## Chaetomium thermophilum lysate: proteins in high-molecular-weight size-exclusion fractions [1-299 of 2992]

The thermophilic fungus Chaetomium thermophilum was grown in LB medium at 50 °C, and its cells were lysed by grinding in liquid nitrogen and the lysate cleared by ultracentrifugation. The native lysate was separated by size-exclusion chromatography, which sorts particles by size, so that the collected fractions hold protein complexes of roughly 200 to 5000 kDa rather than free, small proteins. Proteins across these fractions were identified by bottom-up proteomics.

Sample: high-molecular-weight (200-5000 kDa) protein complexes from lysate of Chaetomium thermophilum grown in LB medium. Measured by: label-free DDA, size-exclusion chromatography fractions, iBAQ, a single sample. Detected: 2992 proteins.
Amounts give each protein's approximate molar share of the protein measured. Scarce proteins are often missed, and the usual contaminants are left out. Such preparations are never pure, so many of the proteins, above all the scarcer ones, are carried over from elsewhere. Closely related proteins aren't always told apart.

rank	gene name	protein id	description	abundance (ppm)
1	CTHT_0068330	G0SH15	Heat shock protein hsp90-like protein	23000
2	CTHT_0007430	G0RYP6	Heat shock protein 70-like protein	18000
3	CTHT_0015970	G0S248	ATP citrate synthase	15000
4	CTHT_0028090	G0S7G8	Putative nucleosome assembly protein	12000
5	CTHT_0027020	G0S6V6	NAD-specific glutamate dehydrogenase	12000
6	CTHT_0006080	G0RYB3	Mitochondrial heat shock protein 60-like protein	11000
7	CTHT_0037790	G0S871	40S ribosomal protein S17-like protein	11000
8	CTHT_0018830	G0S2X4	40S ribosomal protein S26	11000
9	CTHT_0015950	G0S246	ATP citrate synthase	10000
10	CTHT_0011770	G0S0Z4	40S ribosomal protein s9-like protein	9900
11	CTHT_0012210	G0S136	Elongation factor 1-alpha	9600
12	CTHT_0005360	G0RY45	40S ribosomal protein S8	9300
13	CTHT_0067860	G0SGX0	Elongation factor 1-gamma-like protein	9100
14	CTHT_0005340	G0RY43	40S ribosomal protein S6	8600
15	CTHT_0047780	G0SAU1	Elongation factor 1-beta	8300
16	CTHT_0021240	G0S8C4	40S ribosomal protein S7	8100
17	SSB1	G0SCU5	Ribosome-associated molecular chaperone SSB1	8000
18	CTHT_0027280	G0S6Y2	Putative cell division control protein	8000
19	CTHT_0026460	G0S6J7	Putative ribosomal protein	7800
20	CTHT_0071230	G0SFL1	40S ribosomal protein S14-like protein	7200
21	CTHT_0023650	G0S507	60S ribosomal protein L25-like protein	7000
22	CTHT_0071220	G0SFL0	60S ribosomal protein l7-like protein	6900
23	CTHT_0042100	G0SAF6	Putative heat shock protein	6900
24	HT_0063640	G0SEG2	Large ribosomal subunit protein uL18	6700
25	CTHT_0009120	G0S084	40S ribosomal protein s15-like protein	6600
26	CTHT_0011000	G0S0R8	Septin-type G domain-containing protein	6500
27	CTHT_0054540	G0SBR7	40S ribosomal protein S16-like protein	6500
28	CTHT_0047910	G0SAV4	Small ribosomal subunit protein uS5	6400
29	CTHT_0012920	G0S1A6	40S ribosomal protein S4	6300
30	CTHT_0014490	G0S1R0	60S ribosomal protein L14-like protein	6300
31	CTHT_0002720	G0RZE9	60S ribosomal protein L27	6000
32	CTHT_0062070	G0SE15	Actin	6000
33	CTHT_0052850	G0SDS8	60S ribosomal protein L22-like protein	5700
34	CTHT_0029880	G0S8H3	Uncharacterized protein	5700
35	CTHT_0060290	G0SF00	40S ribosomal protein S11-like protein	5700
36	CTHT_0026360	G0S6I7	40S ribosomal protein S3	5600
37	CTHT_0045000	G0S992	60S ribosomal protein L13	5600
38	CTHT_0071200	G0SFK8	40S ribosomal protein S19-like protein	5500
39	CTHT_0015350	G0S1Z0	40S ribosomal protein s5-like protein	5400
40	CTHT_0061230	G0SF92	Putative GTP binding protein	5400
41	CTHT_0007360	G0RYN9	60S ribosomal protein L26-like protein	5400
42	CTHT_0061540	G0SFC3	60S ribosomal protein L4-like protein	5400
43	CTHT_0073550	G0SHV9	Meiotic expression up-regulated protein 6 PH domain-containing protein	5300
44	CTHT_0005070	G0RY17	40S ribosomal protein s23-like protein	5300
45	CTHT_0060430	G0SF13	Inosine-5'-monophosphate dehydrogenase	5300
46	CTHT_0054160	G0SBN0	14-3-3 domain-containing protein	5200
47	CTHT_0067070	G0SGP3	60S acidic ribosomal protein P0	5100
48	CTHT_0063710	G0SEG9	Large ribosomal subunit protein P1	5000
49	CTHT_0053750	G0SBJ0	UTP--glucose-1-phosphate uridylyltransferase	5000
50	CTHT_0042550	G0SAJ9	60S ribosomal protein L8	5000
51	CTHT_0056900	G0SCE2	60S ribosomal protein L20	5000
52	CTHT_0037750	G0S867	Fatty acid synthase subunit beta	4900
53	CTHT_0046470	G0S9M9	40S ribosomal protein S28-like protein	4900
54	CTHT_0002610	G0RZD8	40S ribosomal protein s10-like protein	4800
55	CTHT_0033740	G0S5V3	Iron-sulfur cluster biogenesis chaperone, mitochondrial	4800
56	CTHT_0011760	G0S0Z3	60S ribosomal protein l21-like protein	4700
57	CTHT_0041970.2	P0CU28	Small ribosomal subunit protein eS24	4600
58	CTHT_0009060	G0S079	60S acidic ribosomal protein P2-like protein	4500
59	CTHT_0067510	G0SGT6	Large ribosomal subunit protein uL15	4500
60	CTHT_0019540	G0S338	Trehalose synthase-like protein	4400
61	CTHT_0037740	G0S866	Fatty acid synthase subunit alpha	4300
62	CTHT_0059140	G0SD68	Putative 60S ribosomal protein	4300
63	RPS1	G0S7T8	Small ribosomal subunit protein eS1	4300
64	CTHT_0070090	G0SHI0	40S ribosomal protein S22-like protein	4000
65	CTHT_0002100	G0RZ88	Ribosomal protein L15	4000
66	FPR4	G0SC91	FK506-binding protein 4	4000
67	CTHT_0023090	G0S4P8	60S ribosomal protein L2-like protein	3900
68	CTHT_0027000	G0S6V4	60S ribosomal protein L32-like protein	3900
69	CTHT_0045230	G0S9B5	Ribosomal protein L18-like protein	3900
70	CTHT_0066380	G0SGH8	60S ribosomal protein L12-like protein	3800
71	CTHT_0070250	G0SHJ6	Putative 60S ribosomal protein	3800
72	CTHT_0009740	G0S0E5	60S ribosomal protein l9-like protein	3800
73	CTHT_0047160	G0S9U0	Putative guanine nucleotide-binding protein	3800
74	CTHT_0032480	G0S572	Septin-like protein	3700
75	CTHT_0009640	G0S0D6	60S ribosomal protein L6	3700
76	CTHT_0004490	G0RXW1	Large ribosomal subunit protein uL3	3700
77	CTHT_0014630	G0S1S4	Ribosomal protein s27-like protein	3600
78	CTHT_0001700	G0RZ49	Putative GTP binding protein	3500
79	HT_0072970	G0SHQ2	Large ribosomal subunit protein uL5	3500
80	CTHT_0070080	G0SHH9	40S ribosomal protein S12	3500
81	CTHT_0021690	G0S3L5	Acetyl-CoA carboxylase-like protein	3500
82	CTHT_0000220	G0RXS5	T-complex protein 1 subunit beta	3500
83	CTHT_0003530	G0RZM9	40S ribosomal protein S13-like protein	3500
84	CTHT_0057640	G0SCL3	60S ribosomal protein l33-like protein	3400
85	CTHT_0067970	G0SGY1	Large ribosomal subunit protein uL22	3400
86	CTHT_0063830	G0SEI1	60S ribosomal protein L10-like protein	3300
87	CTHT_0024020	G0S543	Adenylosuccinate lyase	3300
88	CTHT_0068840	G0SH61	60S ribosomal protein L16-like protein	3300
89	CTHT_0020000	G0S379	40S ribosomal protein S20-like protein	3300
90	CTHT_0026160	G0S6B5	T-complex protein 1 subunit theta-like protein	3300
91	CTHT_0036130	G0S7A2	T-complex protein 1 subunit alpha	3300
92	CTHT_0014380	G0S1P9	60S ribosomal protein L24-like protein	3200
93	CTHT_0074200	G0SI21	40S ribosomal protein S21-like protein	3200
94	CTHT_0054460	G0SBR0	T-complex protein 1 subunit delta	3000
95	CTHT_0044220	G0S918	T-complex protein 1 subunit epsilon	3000
96	CTHT_0023560	G0S4Z9	Ribosomal protein	3000
97	RPS0	G0RYF9	Small ribosomal subunit protein uS2	3000
98	CTHT_0037170	G0S7V9	pyridoxal 5'-phosphate synthase (glutamine hydrolyzing)	2900
99	CTHT_0073000	G0SHQ5	Pyruvate carboxylase	2900
100	CTHT_0054170	G0SBN1	60S ribosomal protein L36	2800
101	CTHT_0025560	G0S604	Single-stranded DNA-binding protein	2800
102	TIF34	G0S9H3	Eukaryotic translation initiation factor 3 subunit I	2800
103	CTHT_0041050	G0SA54	Tubulin beta chain	2700
104	CTHT_0055270	G0SBY8	Putative heat shock protein	2700
105	CTHT_0002430	G0RZC0	T-complex protein 1 subunit gamma	2600
106	CTHT_0015340	G0S1Y9	40S ribosomal protein S25	2600
107	CTHT_0029600	G0S8E5	Proteasome alpha-type subunits domain-containing protein	2600
108	CTHT_0009610	G0S0D3	Dihydrolipoamide acetyltransferase component of pyruvate dehydrogenase complex	2600
109	CTHT_0059300	G0SD84	Proteasome subunit alpha type	2500
110	CTHT_0043960	G0S8Z2	PH domain-containing protein	2500
111	CTHT_0018870	G0S2X8	T-complex protein 1 subunit eta	2500
112	HCR1	G0S3T4	Eukaryotic translation initiation factor 3 subunit J	2400
113	PRT1	G0RXS6	Eukaryotic translation initiation factor 3 subunit B	2400
114	CTHT_0048590	G0SB20	Dihydrolipoamide dehydrogenase	2400
115	CTHT_0032600	G0S583	Pyrimidine-specific carbamoyl phosphate synthase-aspartate carbamoyl transferase	2300
116	CTHT_0073290	G0SHT4	Tubulin alpha chain	2300
117	CTHT_0048180	G0SAX9	dihydrolipoyllysine-residue succinyltransferase	2300
118	CTHT_0013320	G0S1E6	methylcrotonoyl-CoA carboxylase	2300
119	CTHT_0011850	G0S101	Ribosomal protein L37	2300
120	CTHT_0046150	G0S9J9	peptidylprolyl isomerase	2200
121	CTHT_0046280	G0S9L1	AMP-activated protein kinase glycogen-binding domain-containing protein	2200
122	CTHT_0028210	G0S7I0	Proteasome subunit alpha type	2200
123	CTHT_0017880	G0S2N6	Pyruvate kinase	2200
124	CTHT_0071430	G0SFN0	Ribosomal protein l34-like protein	2200
125	TIF32	G0SHB1	Eukaryotic translation initiation factor 3 subunit A	2100
126	CTHT_0010260	G0S0J7	Putative proteasome protein	2100
127	CTHT_0067210	G0SGQ7	ATP-dependent RNA helicase eIF4A	2100
128	NIP1	G0SFL2	Eukaryotic translation initiation factor 3 subunit C	2100
129	CTHT_0019120	G0S2Z9	T-complex protein 1 subunit zeta	2000
130	CTHT_0054640	G0SBS7	proteasome endopeptidase complex	2000
131	CTHT_0032740	G0S597	Eukaryotic translation initiation factor 2 subunit alpha	2000
132	CTHT_0069850	G0SHF6	Proteasome subunit alpha type	1900
133	CTHT_0016320	G0S283	26S proteasome regulatory subunit 6B homolog	1900
134	CTHT_0014480	G0S1Q9	Nascent polypeptide-associated complex subunit alpha	1900
135	CTHT_0018840	G0S2X5	40S ribosomal protein S27a-like protein	1900
136	TIF35	G0S5V8	Eukaryotic translation initiation factor 3 subunit G	1900
137	CTHT_0068820	G0SH60	26S proteasome regulatory subunit 4 homolog	1900
138	CTHT_0000100	G0RXR3	Proteasome subunit beta	1900
139	CTHT_0007690	G0RYS1	26S proteasome regulatory subunit 8 homolog	1800
140	CTHT_0042990	G0SAP2	Polyadenylate-binding protein	1800
141	CTHT_0067840	G0SGW8	Calmodulin	1800
142	CTHT_0052900	G0SDT2	Importin subunit alpha	1800
143	CTHT_0022330	G0S428	Hyaluronan/mRNA-binding protein domain-containing protein	1800
144	CTHT_0065470	G0SG89	60S ribosomal protein L38-like protein	1800
145	CTHT_0014020	G0S1L4	26S proteasome regulatory subunit rpn5-like protein	1700
146	CTHT_0026930	G0S6U7	Eukaryotic translation initiation factor 3 subunit L	1700
147	CTHT_0035470	G0S6S9	ribose-phosphate diphosphokinase	1700
148	CTHT_0045940	G0S9H8	Putative dynein light chain protein	1700
149	CTHT_0015250	G0S1Y1	Tubulin alpha chain	1700
150	CTHT_0015140	G0S1X1	Acetyl-CoA hydrolase	1700
151	CTHT_0051990	G0SDJ3	Eukaryotic translation initiation factor 3 subunit F	1600
152	CTHT_0003750	G0RZQ0	26S protease subunit RPT4 (26S protease subunit SUG2)-like protein	1600
153	CTHT_0061810	G0SFF0	Vacuolar protein sorting-associated protein 1	1600
154	CTHT_0063920	G0SEJ0	Proteasome alpha-type subunits domain-containing protein	1600
155	CTHT_0043530	G0S8V2	2-oxoisovalerate dehydrogenase subunit alpha	1600
156	CTHT_0026110	G0S6B0	60S ribosomal protein L43-like protein	1600
157	CTHT_0032370	G0S561	L-lactate dehydrogenase (cytochrome)	1600
158	CTHT_0034780	G0S6F9	26S proteasome regulatory subunit 6A	1500
159	CTHT_0019990	G0S378	Gamma-butyrobetaine hydroxylase-like protein	1500
160	CTHT_0029030	G0S816	Methyltransferase-like protein	1500
161	CTHT_0043130	G0SAQ6	Uncharacterized protein	1500
162	CTHT_0003730	G0RZP8	Proteasome subunit beta	1500
163	CTHT_0064110	G0SEK9	Proteasome subunit alpha type	1500
164	CTHT_0054370	G0SBQ1	Eukaryotic translation initiation factor 2 subunit gamma	1500
165	CTHT_0059780	G0SEU9	Proteasome subunit beta	1500
166	CTHT_0062190	G0SE27	RRM domain-containing protein	1500
167	CTHT_0044380	G0S934	Probable lysine--tRNA ligase, cytoplasmic	1400
168	CTHT_0055580	G0SC18	26S proteasome regulatory subunit rpn11-like protein	1400
169	CTHT_0044010	G0S8Z7	26S proteasome regulatory subunit-like protein	1400
170	CTHT_0054940	G0SBV6	fumarate reductase (NADH)	1400
171	CTHT_0069950	G0SHG6	asparagine--tRNA ligase	1400
172	CTHT_0003330	G0RZL0	Small nuclear ribonucleoprotein Sm D1	1300
173	CTHT_0014660	G0S1S7	Probable aspartate--tRNA ligase, cytoplasmic	1300
174	CTHT_0019100	G0S2Z7	Eukaryotic translation initiation factor 3 subunit K	1300
175	SEC13	G0SA60	Protein transport protein SEC13	1300
176	CTHT_0002740	G0RZF1	UDP-galactopyranose mutase-like protein	1300
177	CTHT_0013890	G0S1K1	Proteasome subunit alpha type	1300
178	CTHT_0030150	G0S3P7	Nuclear segregation protein (Bfr1)-like protein	1300
179	CTHT_0070220	G0SHJ3	Putative transcriptional repressor protein	1300
180	CTHT_0054410	G0SBQ5	Putative 14-3-3 protein	1300
181	CTHT_0054470	G0SBR1	26S proteasome regulatory subunit 7 homolog	1300
182	CTHT_0034860	G0S6G7	Coatomer subunit beta	1200
183	CTHT_0018170	G0S2R3	26S proteasome regulatory subunit RPN2	1200
184	CTHT_0016490	G0S2A0	26S proteasome regulatory subunit-like protein	1200
185	CTHT_0012100	G0S125	Coatomer subunit gamma	1200
186	CTHT_0048690	G0SB30	Mannose-1-phosphate guanyltransferase	1200
187	CTHT_0065260	G0SG70	Small nuclear ribonucleoprotein Sm D3	1200
188	RLI1	G0SEV9	Translation initiation factor RLI1	1200
189	CTHT_0054190	G0SBN3	Proteasome subunit beta	1200
190	CTHT_0045250	G0S9B7	Pre-mRNA splicing factor (Srp1)-like protein	1200
191	CTHT_0012590	G0S174	Eukaryotic translation initiation factor 1A	1200
192	CTHT_0034440	G0S6C7	RRM domain-containing protein	1200
193	INT6	G0S383	Eukaryotic translation initiation factor 3 subunit E	1100
194	CTHT_0010210	G0S0J2	6,7-dimethyl-8-ribityllumazine synthase	1100
195	CTHT_0048800	G0SB41	threonine--tRNA ligase	1100
196	CTHT_0003230	G0RZK0	26S proteasome regulatory subunit-like protein	1100
197	CTHT_0070970	G0SFI7	Coronin	1100
198	CTHT_0019220	G0S308	Trehalose-6-phosphate synthase	1100
199	CTHT_0033320	G0S5K9	26S proteasome regulatory subunit RPN1	1100
200	CTHT_0060780	G0SF47	Nuclear movement protein nudC	1100
201	CTHT_0049000	G0SB59	Coatomer subunit alpha	1100
202	CTHT_0032020	G0S4X6	Dihydrolipoyllysine-residue acetyltransferase component of pyruvate dehydrogenase complex, mitochondrial	1100
203	CTHT_0014620	G0S1S3	Phosducin-like protein	1100
204	CTHT_0042620	G0SAK6	Elongation factor 1-alpha	1100
205	CTHT_0061210	G0SF90	ubiquitinyl hydrolase 1	1000
206	G0SA92	G0SA92		1000
207	CTHT_0030610	G0S441	Translation initiation factor eIF-2B alpha subunit-like protein	1000
208	CTHT_0005900	G0RY95	PCI domain-containing protein	1000
209	CTHT_0053450	G0SDY5	F-actin-capping protein subunit beta	990
210	CTHT_0063180	G0SEB7	Hyaluronan/mRNA-binding protein domain-containing protein	990
211	CTHT_0052450	G0SDN9	Coatomer subunit epsilon	980
212	CTHT_0057900	G0SCN9	Pru domain-containing protein	950
213	CTHT_0005020	G0RY12	26S proteasome regulatory subunit-like protein	950
214	CTHT_0001270	G0RZ09	2-oxoglutarate dehydrogenase, mitochondrial	940
215	CTHT_0014530	G0S1R4	ATP-dependent 6-phosphofructokinase	940
216	CTHT_0027130	G0S6W7	Phenylalanine--tRNA ligase alpha subunit	930
217	CTHT_0012280	G0S143	Importin-95	920
218	CTHT_0035890	G0S724	Bud site selection protein	920
219	CTHT_0054340	G0SBP8	Eukaryotic translation initiation factor 3 subunit M	920
220	CTHT_0057140	G0SCG5	Coatomer subunit zeta	920
221	CTHT_0060510	G0SF20	Casein kinase II subunit alpha	910
222	CTHT_0037490	G0S7Y9	Coatomer subunit beta'	910
223	CTHT_0003740	G0RZP9	glutamine--fructose-6-phosphate transaminase (isomerizing)	910
224	CTHT_0063820	G0SEI0	60S ribosomal protein l30-like protein	910
225	CTHT_0044440	G0S940	RNA recognition motif-containing protein	890
226	CTHT_0025970	G0S697	Uncharacterized protein	890
227	CTHT_0034130	G0S645	Adenylyl cyclase-associated protein	890
228	CTHT_0023380	G0S4S7	Putative curved DNA-binding protein	890
229	CTHT_0031570	G0S4M8	Eukaryotic translation initiation factor 3 subunit H	880
230	CTHT_0030170	G0S3P9	AMP-dependent synthetase/ligase domain-containing protein	880
231	CTHT_0011600	G0S0X7	Ubiquitin carboxyl-terminal hydrolase	870
232	CTHT_0002990	G0RZH6	Histone H4	870
233	CTHT_0052820	G0SDS5	Uncharacterized protein	870
234	CTHT_0020290	G0S3A4	Ysc84 actin-binding domain-containing protein	860
235	CTHT_0008860	G0S061	Pentafunctional AROM polypeptide	860
236	CTHT_0069410	G0SHB3	Uncharacterized protein	860
237	CTHT_0030620	G0S442	Uncharacterized protein	850
238	CTHT_0065070	G0SG53	ATP-dependent RNA helicase DED1	840
239	CTHT_0060540	G0SF23	Uncharacterized protein	840
240	CTHT_0048730	G0SB34	26S proteasome regulatory subunit rpn9-like protein	840
241	CTHT_0074540	G0SI53	Small nuclear ribonucleoprotein G	840
242	CTHT_0054820	G0SBU5	Phosphoribosylaminoimidazole carboxylase	820
243	CTHT_0023060	G0S4P5	Eukaryotic peptide chain release factor subunit 1-like protein	820
244	CTHT_0067360	G0SGS2	Protein disulfide-isomerase	820
245	CTHT_0027860	G0S792	V-type proton ATPase catalytic subunit A	820
246	CTHT_0007170	G0RYM0	Translation initiation factor eIF2B subunit gamma	810
247	CTHT_0005300	G0RY39	Vacuolar proton pump subunit B	810
248	CTHT_0072960	G0SHQ1	Clathrin heavy chain	800
249	CTHT_0044390	G0S935	Phosphoenolpyruvate carboxykinase (ATP)	790
250	CTHT_0002660	G0RZE3	Protein transport protein SEC31	790
251	CTHT_0003590	G0RZN4	Eukaryotic translation initiation factor 3 subunit D	790
252	CTHT_0007080	G0RYL1	Ribonucleoside-diphosphate reductase	790
253	CTHT_0051270	G0SDC3	Initiation factor 2 beta-like protein	770
254	CTHT_0005760	G0RY82	Sm protein F	770
255	CTHT_0053520	G0SDZ2	Phenol 2-monooxygenase-like protein	770
256	CTHT_0067100	G0SGP6	Alpha-mannosidase	760
257	CTHT_0073130	G0SHR8	Putative thioredoxin protein	760
258	CTHT_0016670	G0S2B7	Ubiquitin-conjugating enzyme E2-16 kDa	760
259	CTHT_0061760	G0SFE5	Tryptophan--tRNA ligase, cytoplasmic	760
260	CTHT_0002200	G0RZ98	Bms1-type G domain-containing protein	760
261	CTHT_0047810	G0SAU4	J domain-containing protein	760
262	CTHT_0034640	G0S6E6	Serine/threonine-protein phosphatase	750
263	CTHT_0058060	G0SCQ5	ADP-ribosylation factor	750
264	CTHT_0048140	G0SAX5	Threonine dehydratase	750
265	CTHT_0074440	G0SI44	60S ribosomal protein l23-like protein	740
266	CTHT_0033930	G0S625	DNA-directed RNA polymerases I, II, and III subunit RPABC3	740
267	CTHT_0062440	G0SE51	Amidophosphoribosyltransferase	730
268	CTHT_0012620	G0S177	Chitin biosynthesis protein	730
269	CTHT_0039360	G0S493	uridine/cytidine kinase	730
270	CLU1	G0S6Y4	Clustered mitochondria protein homolog	730
271	CTHT_0067190	G0SGQ5	Mitochondrial protein import protein mas5-like protein	730
272	CTHT_0026330	G0S6I4	Coatomer subunit delta	730
273	CTHT_0072540	G0SFY0	Pre-mRNA-processing factor 19	730
274	CTHT_0066370	G0SGH7	Protein transport protein SEC23	700
275	CTHT_0003110	G0RZI8	uS12 prolyl 3,4-dihydroxylase	700
276	CTHT_0028000	G0S7F9	uracil phosphoribosyltransferase	700
277	CTHT_0055350	G0SBZ6	60S ribosomal protein L44-like protein	690
278	CTHT_0072080	G0SFT6	Thioredoxin domain-containing protein	690
279	CTHT_0033640	G0S5U4	Isocitrate dehydrogenase [NAD] subunit 2, mitochondrial	690
280	CTHT_0059440	G0SER5	dynamin GTPase	680
281	CTHT_0031390	G0S4L1	Putative mitochondrial 10 kDa heat shock protein	680
282	CTHT_0008160	G0RZZ4	Serine-type endopeptidase-like protein	670
283	CTHT_0069820	G0SHF3	Pyruvate dehydrogenase E1 component subunit alpha, mitochondrial	670
284	CTHT_0058450	G0SCU4	Eukaryotic translation initiation factor 4E-like protein	670
285	CTHT_0017340	G0S2I4	Uncharacterized protein	650
286	CTHT_0067720	G0SGV6	Calcineurin subunit B	650
287	CTHT_0006240	G0RYC9	ATP synthase subunit beta	650
288	CTHT_0026380	G0S6I9	Phosphatase PP2A regulatory subunit A/Splicing factor 3B subunit 1-like HEAT repeat domain-containing protein	640
289	CTHT_0026950	G0S6U9	Translation initiation factor 4B-like protein	640
290	CTHT_0014470	G0S1Q8	ATP synthase subunit d, mitochondrial	640
291	CTHT_0001200	G0RZ03	COP9 signalosome complex subunit 2	640
292	CTHT_0009650	G0S0D7	Dolichyl-diphosphooligosaccharide--protein glycosyltransferase subunit STT3	640
293	CTHT_0047080	G0S9T3	Ribosomal protein L19	630
294	CTHT_0024970	G0S5P2	phenylalanine--tRNA ligase	620
295	CTHT_0027950	G0S7F4	RNB domain-containing protein	620
296	CTHT_0028980	G0S811	Translation initiation factor eIF2B subunit delta	610
297	CTHT_0054140	G0SBM8	Pre-mRNA-processing factor 39	610
298	CTHT_0048210	G0SAY2	Histone H2B	600
299	CTHT_0069140	G0SH90	UBX domain-containing protein	600

Proteins of both ribosomal subunits are the most numerous, joined by the chaperones Hsp90, Hsp70, mitochondrial Hsp60 and the ribosome-associated SSB1, as well as the translation elongation factors 1-alpha, -beta and -gamma. The two ATP citrate synthase (ATP citrate lyase) subunits and NAD-specific glutamate dehydrogenase, enzymes that form large oligomers, also rank near the top. Because only large assemblies elute here, a protein's rank reflects how much of it sits in big complexes, not its abundance in the whole cell. Values are each protein's share of the summed iBAQ signal, not absolute amounts.